== Pseudomonas putida rbsK (Ribokinase) ==

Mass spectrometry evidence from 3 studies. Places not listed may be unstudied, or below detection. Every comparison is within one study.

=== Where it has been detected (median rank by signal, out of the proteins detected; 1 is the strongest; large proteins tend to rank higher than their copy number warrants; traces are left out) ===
* cultured cells [rank 1800 of 2900 (2 studies, 1500 to 2100)]

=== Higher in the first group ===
* CRISPRi of PP_0813, PP_0814, PP_1769 vs control strain [Pseudomonas putida KT2440 isoprenol-producing CRISPRi strains]: 3.3-fold (n=3)

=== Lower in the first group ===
* 50 uM PQQ vs DMSO, start-phase culture [Pseudomonas putida KT2440 cells]: 2.2-fold (n=4)